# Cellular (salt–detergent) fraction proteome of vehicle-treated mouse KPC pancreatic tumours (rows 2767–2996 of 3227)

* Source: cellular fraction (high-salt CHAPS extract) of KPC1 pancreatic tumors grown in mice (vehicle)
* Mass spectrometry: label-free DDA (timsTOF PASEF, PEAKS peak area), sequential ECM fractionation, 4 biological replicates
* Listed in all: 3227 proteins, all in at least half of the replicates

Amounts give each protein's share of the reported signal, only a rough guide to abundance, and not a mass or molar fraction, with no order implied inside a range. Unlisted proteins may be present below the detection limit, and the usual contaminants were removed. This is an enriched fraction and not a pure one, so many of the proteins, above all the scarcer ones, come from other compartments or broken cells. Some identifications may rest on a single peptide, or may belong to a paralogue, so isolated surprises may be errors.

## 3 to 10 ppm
gene name,description,usual location
Auh,"Methylglutaconyl-CoA hydratase, mitochondrial",mitochondrion
Bckdk,Branched-chain alpha-ketoacid dehydrogenase kinase,mitochondrion
Bin2,Bridging integrator 2,cytoplasm and cell projection
Bola1,BolA-like protein 1,mitochondrion
Bud31,Protein BUD31 homolog,nucleus
Cdc73,Parafibromin,nucleus
Chkb,Choline/ethanolamine kinase,
Ckm,Creatine kinase M-type,cytoplasm
Clasp1,CLIP-associating protein 1,cytoplasm and cytoskeleton
Dcakd,Dephospho-CoA kinase domain-containing protein,
Dnajc7,DnaJ homolog subfamily C member 7,cytoplasm and nucleus
Dok1,Docking protein 1,cytoplasm and nucleus
Dpep1,Dipeptidase 1,apical cell membrane and cell projection
Epdr1,Mammalian ependymin-related protein 1,lysosome and secreted
Epha2,Ephrin type-A receptor 2,cell membrane and cell projection
Exoc5,Exocyst complex component 5,cytoplasm and midbody
Fads3,Fatty acid desaturase 3,endoplasmic reticulum
Far1,Fatty acyl-CoA reductase 1,peroxisome
Fermt1,Fermitin family homolog 1,cytoplasm and cytoskeleton
Gpm6b,Neuronal membrane glycoprotein M6-b,membrane and cell membrane
Hsd11b1,11-beta-hydroxysteroid dehydrogenase 1,endoplasmic reticulum
Ints7,Integrator complex subunit 7,nucleus and chromosome
Lgalsl,Galectin-related protein,
Limd2,LIM domain-containing protein 2,cytoplasm and nucleus
Lpcat1,Lysophosphatidylcholine acyltransferase 1,endoplasmic reticulum and Golgi
Lyplal1,Lysophospholipase-like protein 1,cytoplasm and cytosol
Magt1,Dolichyl-diphosphooligosaccharide--protein glycosyltransferase subunit MAGT1,cell membrane and endoplasmic reticulum
Mta1,Metastasis-associated protein MTA1,nucleus and cytoplasm
Nat10,RNA cytidine acetyltransferase,nucleus and nucleolus
Nelfb,Negative elongation factor B,nucleus
Nup214,Nuclear pore complex protein Nup214,nucleus and nuclear pore complex
Ovca2,Esterase OVCA2,
Pfn2,Profilin-2,cytoplasm and cytoskeleton
Phldb2,Pleckstrin homology-like domain family B member 2,cytoplasm and membrane
Phyhd1,Phytanoyl-CoA dioxygenase domain-containing protein 1,
Pkn2,Serine/threonine-protein kinase N2,cytoplasm and nucleus
Poldip2,Polymerase delta-interacting protein 2,mitochondrion and nucleus
Prg2,Bone marrow proteoglycan,secreted
Ptp4a2,Protein tyrosine phosphatase type IVA 2,cell membrane and early endosome
Rab3gap1,Rab3 GTPase-activating protein catalytic subunit,cytoplasm and endoplasmic reticulum
Ralgps2,Ras-specific guanine nucleotide-releasing factor RalGPS2,cytoplasm and cell membrane
Rbbp5,Retinoblastoma-binding protein 5,nucleus
Rbpms,RNA-binding protein with multiple splicing,nucleus and cytoplasm
Rcl1,RNA 3'-terminal phosphate cyclase-like protein,nucleus and nucleolus
Rfc3,Replication factor C subunit 3,nucleus
Rock1,Rho-associated protein kinase 1,cytoplasm and cytoskeleton
Sbno1,Protein strawberry notch homolog 1,nucleus
Sccpdh,Saccharopine dehydrogenase-like oxidoreductase,
Sra1,Steroid receptor RNA activator 1,nucleus and cytoplasm
Stx8,Syntaxin-8,membrane
Sub1,Activated RNA polymerase II transcriptional coactivator p15,nucleus
Ube2q1,Ubiquitin-conjugating enzyme E2 Q1,nucleus and cell projection
Ubqln1,Ubiquilin-1,nucleus and cytoplasm
Utp4,U3 small nucleolar RNA-associated protein 4 homolog,nucleus and nucleolus
Vars2,"Valine--tRNA ligase, mitochondrial",mitochondrion
Vkorc1l1,Vitamin K epoxide reductase complex subunit 1-like protein 1,endoplasmic reticulum
Wdr74,WD repeat-containing protein 74,nucleus and nucleolus

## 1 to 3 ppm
gene,description,usual location
Abcb7,"Iron-sulfur clusters transporter ABCB7, mitochondrial",mitochondrion
Agap3,"Arf-GAP with GTPase, ANK repeat and PH domain-containing protein 3",cytoplasm
Agk,"Acylglycerol kinase, mitochondrial",mitochondrion
Agpat1,1-acyl-sn-glycerol-3-phosphate acyltransferase alpha,endoplasmic reticulum
Aida,"Axin interactor, dorsalization-associated protein",
Akr1b7,Aldo-keto reductase family 1 member B7,cytoplasm
Aldh1b1,"Aldehyde dehydrogenase X, mitochondrial",mitochondrion
Anapc4,Anaphase-promoting complex subunit 4,nucleus
Anapc5,Anaphase-promoting complex subunit 5,nucleus and cytoplasm
App,Amyloid-beta precursor protein,cell membrane and membrane
Aqp5,Aquaporin-5,apical cell membrane and cell membrane
Aqr,RNA helicase aquarius,nucleus and nucleoplasm
Arhgef40,Rho guanine nucleotide exchange factor 40,cytoplasm
Atad1,Outer mitochondrial transmembrane helix translocase,mitochondrion and peroxisome
Bcas2,Pre-mRNA-splicing factor SPF27,nucleus and nucleolus
Bid,BH3-interacting domain death agonist,cytoplasm and mitochondrion
Bri3bp,BRI3-binding protein,mitochondrion
Btf3l4,Transcription factor BTF3 homolog 4,
C1s1,Complement C1s-1 subcomponent,secreted and cell surface
Cav2,Caveolin-2,nucleus and cytoplasm
Cd163,Scavenger receptor cysteine-rich type 1 protein M130,secreted and cell membrane
Cdh2,Cadherin-2,cell membrane and sarcolemma
Cdipt,CDP-diacylglycerol--inositol 3-phosphatidyltransferase,endoplasmic reticulum and cell membrane
Chchd2,Coiled-coil-helix-coiled-coil-helix domain-containing protein 2,nucleus and mitochondrion
Clpx,"ATP-dependent clpX-like chaperone, mitochondrial",mitochondrion
Cnep1r1,Nuclear envelope phosphatase-regulatory subunit 1,nucleus and cytoplasm
Cnot7,CCR4-NOT transcription complex subunit 7,nucleus and cytoplasm
Cog5,Conserved oligomeric Golgi complex subunit 5,cytoplasm and cytosol
Cpn2,Carboxypeptidase N subunit 2,secreted
Cpped1,Serine/threonine-protein phosphatase CPPED1,cytoplasm
Cpq,Carboxypeptidase Q,endoplasmic reticulum and Golgi
Cpsf2,Cleavage and polyadenylation specificity factor subunit 2,nucleus
Crlf3,Cytokine receptor-like factor 3,cytoplasm
Cstf3,Cleavage stimulation factor subunit 3,nucleus
Ctr9,RNA polymerase-associated protein CTR9 homolog,nucleus
Cttnbp2nl,CTTNBP2 N-terminal-like protein,cell projection and lamellipodium
Dcaf8,DDB1- and CUL4-associated factor 8,nucleus and cytoplasm
Ddrgk1,DDRGK domain-containing protein 1,endoplasmic reticulum
Ddx54,ATP-dependent RNA helicase DDX54,nucleus and nucleolus
Dglucy,"D-glutamate cyclase, mitochondrial",mitochondrion
Dnaaf5,Dynein axonemal assembly factor 5,cytoplasm and cytoplasmic granule
Dock1,Dedicator of cytokinesis protein 1,cytoplasm and membrane
Dock11,Dedicator of cytokinesis protein 11,
Dock5,Dedicator of cytokinesis protein 5,cytoplasm and cell membrane
Dus3l,tRNA-dihydrouridine(47) synthase [NAD(P)(+)]-like,
Eif1ax,"Eukaryotic translation initiation factor 1A, X-chromosomal",cytoplasm
Eif2b5,Translation initiation factor eIF2B subunit epsilon,cytoplasm and cytosol
Eif2s3y,"Eukaryotic translation initiation factor 2 subunit 3, Y-linked",
Elp4,Elongator complex protein 4,cytoplasm and nucleus
Emc8,ER membrane protein complex subunit 8,endoplasmic reticulum
Enoph1,Enolase-phosphatase E1,cytoplasm and nucleus
Epb41l1,Band 4.1-like protein 1,cytoplasm and cytoskeleton
Ephb4,Ephrin type-B receptor 4,cell membrane
Epm2aip1,EPM2A-interacting protein 1,endoplasmic reticulum
Exoc8,Exocyst complex component 8,cytoplasm and perinuclear region
Exosc5,Exosome complex component RRP46,nucleus and nucleolus
Fcgrt,IgG receptor FcRn large subunit p51,cell membrane and endosome membrane
Fcsk,L-fucose kinase,
Fndc3b,Fibronectin type III domain-containing protein 3B,membrane
Fntb,Protein farnesyltransferase subunit beta,
Galns,N-acetylgalactosamine-6-sulfatase,lysosome
Gipc1,PDZ domain-containing protein GIPC1,cytoplasm and membrane
Gmfg,Glia maturation factor gamma,
Gnpda2,Glucosamine-6-phosphate deaminase 2,cytoplasm
Grk2,Beta-adrenergic receptor kinase 1,cytoplasm and cell membrane
Gstk1,Glutathione S-transferase kappa 1,mitochondrion
Gys1,"Glycogen [starch] synthase, muscle",
Hagh,"Hydroxyacylglutathione hydrolase, mitochondrial",mitochondrion and cytoplasm
Hcls1,Hematopoietic lineage cell-specific protein,mitochondrion
Heatr5a,HEAT repeat-containing protein 5A,
Helz2,3'-5' exoribonuclease HELZ2,cytoplasm
Hmga1,High mobility group protein HMG-I/HMG-Y,nucleus and chromosome
Irf2bpl,Probable E3 ubiquitin-protein ligase IRF2BPL,nucleus
Kctd16,BTB/POZ domain-containing protein KCTD16,presynaptic cell membrane and postsynaptic cell membrane
Lad1,Ladinin-1,secreted and extracellular space
Lamb3,Laminin subunit beta-3,secreted and extracellular space
Leprot,Leptin receptor gene-related protein,Golgi and endosome membrane
Llgl1,Lethal(2) giant larvae protein homolog 1,early endosome membrane and Golgi
Lpcat2,Lysophosphatidylcholine acyltransferase 2,endoplasmic reticulum and Golgi
Lrba,Lipopolysaccharide-responsive and beige-like anchor protein,cell membrane and endoplasmic reticulum
Mapk12,Mitogen-activated protein kinase 12,cytoplasm and nucleus
Mlst8,Target of rapamycin complex subunit LST8,lysosome and cytoplasm
Mndal,Myeloid cell nuclear differentiation antigen-like protein,nucleus
Mrps11,Small ribosomal subunit protein uS11m,mitochondrion
Mrps14,Small ribosomal subunit protein uS14m,mitochondrion
Mrps23,Small ribosomal subunit protein mS23,mitochondrion
Mrps31,Small ribosomal subunit protein mS31,mitochondrion
Mrps34,Small ribosomal subunit protein mS34,mitochondrion
Mtmr2,"Phosphatidylinositol-3,5-bisphosphate 3-phosphatase MTMR2",cytoplasm and early endosome membrane
Mtmr6,"Phosphatidylinositol-3,5-bisphosphate 3-phosphatase MTMR6",cytoplasm and endoplasmic reticulum
Mtx2,Metaxin-2,mitochondrion
Myh14,Myosin-14,
Myo9b,Unconventional myosin-IXb,cytoplasm and cell cortex
Naa40,N-alpha-acetyltransferase 40,cytoplasm and nucleus
Nbeal2,Neurobeachin-like protein 2,endoplasmic reticulum
Ndufa8,NADH dehydrogenase [ubiquinone] 1 alpha subcomplex subunit 8,mitochondrion
Nelfcd,Negative elongation factor D,nucleus
Nhlrc3,NHL repeat-containing protein 3,
Nme3,Nucleoside diphosphate kinase 3,mitochondrion and cytoplasm
Nol9,Polynucleotide 5'-hydroxyl-kinase NOL9,nucleus and nucleolus
Nqo1,NAD(P)H dehydrogenase [quinone] 1,cytoplasm and cytosol
Nup54,Nuclear pore complex protein Nup54,nucleus and nuclear pore complex
Nup98,Nuclear pore complex protein Nup98-Nup96,nucleus and nuclear pore complex
Odr4,Protein odr-4 homolog,membrane
Oxr1,Oxidation resistance protein 1,mitochondrion and nucleus
Oxsm,"3-oxoacyl-[acyl-carrier-protein] synthase, mitochondrial",mitochondrion
Parp14,Protein mono-ADP-ribosyltransferase PARP14,nucleus and cytoplasm
Pcid2,PCI domain-containing protein 2,cytoplasm and nucleus
Pdcd5,Programmed cell death protein 5,
Pde12,"2',5'-phosphodiesterase 12",mitochondrion
Pecam1,Platelet endothelial cell adhesion molecule,cell membrane and membrane raft
Pex5,Peroxisomal targeting signal 1 receptor,cytoplasm and cytosol
Pip4k2a,Phosphatidylinositol 5-phosphate 4-kinase type-2 alpha,cell membrane and nucleus
Pip4k2c,Phosphatidylinositol 5-phosphate 4-kinase type-2 gamma,endoplasmic reticulum and cytoplasm
Plekha6,Pleckstrin homology domain-containing family A member 6,
Polr2i,DNA-directed RNA polymerase II subunit RPB9,nucleus and nucleolus
Pon2,Serum paraoxonase/arylesterase 2,membrane
Ppl,Periplakin,cell junction and desmosome
Ppp1r18,Phostensin,cytoplasm and cytoskeleton
Ppp4r2,Serine/threonine-protein phosphatase 4 regulatory subunit 2,cytoplasm and cytoskeleton
Ppwd1,Peptidylprolyl isomerase domain and WD repeat-containing protein 1,nucleus
Prcp,Lysosomal Pro-X carboxypeptidase,lysosome
Prkca,Protein kinase C alpha type,cytoplasm and cell membrane
Psph,Phosphoserine phosphatase,cytoplasm and cytosol
Ptpn12,Tyrosine-protein phosphatase non-receptor type 12,cytoplasm and cell junction
Ptpn23,Tyrosine-protein phosphatase non-receptor type 23,nucleus and cytoplasm
Pus10,tRNA pseudouridine synthase Pus10,nucleus and cytoplasm
Rab11fip5,Rab11 family-interacting protein 5,cytoplasm and recycling endosome membrane
Rab43,Ras-related protein Rab-43,cytoplasmic vesicle and phagosome
Rab4b,Ras-related protein Rab-4B,cell membrane and early endosome membrane
Rab9a,Ras-related protein Rab-9A,cell membrane and endoplasmic reticulum
Rabgap1,Rab GTPase-activating protein 1,cytoplasm and cytosol
Rad23b,UV excision repair protein RAD23 homolog B,nucleus and cytoplasm
Rad50,DNA repair protein RAD50,nucleus and chromosome
Rbms1,"RNA-binding motif, single-stranded-interacting protein 1",nucleus
Rfk,Riboflavin kinase,cytoplasm
Ric8a,Chaperone Ric-8A,cytoplasm and cell cortex
Rnf2,E3 ubiquitin-protein ligase RING2,nucleus and cytoplasm
Scly,Selenocysteine lyase,cytoplasm and cytosol
Scrib,Protein scribble homolog,cell membrane and cell junction
Scrn2,Secernin-2,
Serpina3m,Serine protease inhibitor A3M,secreted
Sh3kbp1,SH3 domain-containing kinase-binding protein 1,cytoplasm and cytoskeleton
Slc29a1,Equilibrative nucleoside transporter 1,basolateral cell membrane and apical cell membrane
Slc29a3,Equilibrative nucleoside transporter 3,lysosome and late endosome membrane
Slc2a3,"Solute carrier family 2, facilitated glucose transporter member 3",cell membrane and perikaryon
Smarcad1,SWI/SNF-related matrix-associated actin-dependent regulator of chromatin subfamily A containing DEAD/H box 1,nucleus and chromosome
Smpd3,Sphingomyelin phosphodiesterase 3,Golgi and cell membrane
Sms,Spermine synthase,
Snapin,SNARE-associated protein Snapin,membrane and cytoplasm
Stambp,STAM-binding protein,nucleus and membrane
Supt5h,Transcription elongation factor SPT5,nucleus
Tbc1d13,TBC1 domain family member 13,membrane and cytoplasm
Tcof1,Treacle protein,nucleus and nucleolus
Timm9,Mitochondrial import inner membrane translocase subunit Tim9,mitochondrion
Tmco6,Transmembrane and coiled-coil domain-containing protein 6,membrane
Trappc4,Trafficking protein particle complex subunit 4,postsynaptic cell membrane and Golgi
Trim56,E3 ubiquitin-protein ligase TRIM56,cytoplasm
Triobp,TRIO and F-actin-binding protein,nucleus and cytoplasm
Trmt10c,tRNA methyltransferase 10 homolog C,mitochondrion
Trmt2a,tRNA (uracil-5-)-methyltransferase homolog A,cytoplasm and cytosol
Tspan14,Tetraspanin-14,cell membrane
Ube2h,Ubiquitin-conjugating enzyme E2 H,
Uchl5,Ubiquitin carboxyl-terminal hydrolase isozyme L5,cytoplasm and nucleus
Utp18,U3 small nucleolar RNA-associated protein 18 homolog,nucleus and nucleolus
Vamp5,Vesicle-associated membrane protein 5,cell membrane and endomembrane system
Vmp1,Vacuole membrane protein 1,endoplasmic reticulum and cell membrane
Vps25,Vacuolar protein-sorting-associated protein 25,cytoplasm and endosome membrane
Wdr46,WD repeat-containing protein 46,nucleus and nucleolus
Wfdc2,WAP four-disulfide core domain protein 2,secreted
Yars2,"Tyrosine--tRNA ligase, mitochondrial",mitochondrion
Yipf5,Protein YIPF5,Golgi and cytoplasmic vesicle
Zbp1,Z-DNA-binding protein 1,cytoplasm and nucleus